THO complex subunit MFT1 (MFT1) in Saccharomyces cerevisiae

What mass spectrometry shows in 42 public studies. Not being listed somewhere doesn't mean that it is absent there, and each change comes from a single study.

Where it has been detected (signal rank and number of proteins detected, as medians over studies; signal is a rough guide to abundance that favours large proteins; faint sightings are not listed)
  cultured cells | rank 1800 of 3700 (41 studies, middle half 1400 to 2100)

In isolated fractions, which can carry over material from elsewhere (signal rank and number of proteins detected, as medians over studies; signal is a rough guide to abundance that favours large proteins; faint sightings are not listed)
  cultured cells, 24,000 g pellet | rank 110 of 3400 (1 study)
  cultured cells, 12,000 g pellet | rank 130 of 3600 (1 study)
  cultured cells, 1,000 g pellet | rank 180 of 3900 (1 study)
  cultured cells, 78,000 g pellet | rank 160 of 2800 (1 study)
  cultured cells, 6,000 g pellet | rank 200 of 4000 (1 study)
  cultured cells, 3,000 g pellet | rank 210 of 3900 (1 study)
  cultured cells, cytosol | rank 260 of 2600 (1 study)
  cultured cells, chromatin | rank 790 of 4600 (1 study)

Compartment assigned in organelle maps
  nucleus | yeast cells

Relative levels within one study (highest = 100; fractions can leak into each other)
  fractions of cultured cells: whole 100, crude membranes 84, ER membranes, Rtn1 immunoisolation 26, carbonate-washed membranes 18

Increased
  Saccharomyces cerevisiae chemostat cultures at dilution rate 0.2 per hour; nitrogen limitation (C/N 30) vs carbon limitation: 1.4-fold (n=2)
  Saccharomyces cerevisiae chemostat cultures at dilution rate 0.2 per hour; nitrogen limitation (C/N 50) vs carbon limitation: 1.4-fold (n=2)
  diploid SK1 budding yeast cells; 10 h vs 0 h in sporulation medium: 2.4-fold (n=3)

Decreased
  chromatin fraction of alpha-factor G1-arrested Saccharomyces cerevisiae cells; Zeocin vs untreated, in wild-type cells: 1.4-fold (n=3)

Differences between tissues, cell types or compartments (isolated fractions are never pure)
  Saccharomyces cerevisiae cells expressing Elo3 bait grown in SCD complete medium; Elo3-isolated ER membranes vs whole cell lysate: 3.2-fold lower (n=3)
  Saccharomyces cerevisiae cells expressing Rtn1 bait grown in SCD complete medium; Rtn1-isolated ER membranes vs whole cell lysate: 4-fold lower (n=3)